Title: Rat cerebral cortex metabolites in a post-stroke depression model versus sham (positive-mode LC-MS)

Post-stroke depression was modelled in rats with 60 minutes of middle cerebral artery occlusion. This was followed by three weeks of chronic unpredictable mild stress, such as food and water deprivation, cold swimming and cage tilting, combined with social isolation. Sham-operated controls were housed in groups. Both groups received vehicle injections before cortex was analysed by untargeted LC-MS in positive ion mode.

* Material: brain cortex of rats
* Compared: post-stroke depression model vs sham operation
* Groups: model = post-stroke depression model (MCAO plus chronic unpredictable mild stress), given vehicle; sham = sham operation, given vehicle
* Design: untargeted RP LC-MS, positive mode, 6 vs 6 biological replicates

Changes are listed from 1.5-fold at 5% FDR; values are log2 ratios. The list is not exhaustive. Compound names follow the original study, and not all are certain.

Of 117 compounds tested, 3 were higher and 3 lower in “model” than in “sham”.

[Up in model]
* 7alpha-Hydroxycholest-4-en-3-one — +1.4, 6/6 agree, q=0.05
* Pantothenic acid — +0.9, 6/6 agree, q=0.04
* Tryptophan — +0.7, 6/6 agree, q=0.05

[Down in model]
* Chenodeoxycholic acid — -1.1, 6/6 agree, q=0.05
* 5-Methoxytryptophol — -1.1, 6/6 agree, q=0.05
* cAMP — -0.8, 6/6 agree, q=0.04

7alpha-hydroxycholest-4-en-3-one is an early intermediate of bile acid synthesis from cholesterol. It rises while chenodeoxycholic acid falls, and tryptophan is also higher. The model combines stroke, repeated stress, isolation and periods without food or water, so no single one of these can be credited for a given change.